## ACTC1 (Actin alpha cardiac muscle 1) in Sus scrofa [A0A5G2QKZ4]

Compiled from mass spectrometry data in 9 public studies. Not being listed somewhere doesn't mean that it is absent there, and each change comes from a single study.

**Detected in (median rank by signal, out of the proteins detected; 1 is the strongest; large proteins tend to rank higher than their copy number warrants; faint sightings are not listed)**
* longissimus dorsi muscle	#3 of 5100 (1 study)
* right ventricle	#3 of 5000 (1 study)
* right atrium	#4 of 5200 (1 study)
* left atrium	#5 of 5200 (1 study)
* heart left ventricle	#4 of 2400 (2 studies, 4 to 5)
* left ventricle	#7 of 5000 (1 study)
* breast	#7 of 2200 (1 study)
* artery	#13 of 2100 (1 study)
* heart	#92 of 1400 (1 study)
* small intestine submucosa	#190 of 1300 (1 study)
* vocal fold	#280 of 1600 (1 study)

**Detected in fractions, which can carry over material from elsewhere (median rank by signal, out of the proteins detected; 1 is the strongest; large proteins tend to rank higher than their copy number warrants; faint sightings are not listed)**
* artery, decellularized extracellular matrix	#18 of 2400 (1 study)
* breast, decellularized extracellular matrix	#21 of 1300 (1 study)
* blood plasma, depleted of abundant proteins	#120 of 1100 (1 study)

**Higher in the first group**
* 6 months vs 0 months old, large-body Lijiang pigs, in longissimus dorsi muscle of large-body Lijiang pigs: 3.6-fold (n=3)
* 6 months vs 0 months old, small-body Lijiang pigs, in longissimus dorsi muscle of small-body Lijiang pigs: 2.7-fold (n=3)

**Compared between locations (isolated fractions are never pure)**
* jejunum vs proximal colon, in gastrointestinal mucus of adult pig: 1.3-fold lower (n=3)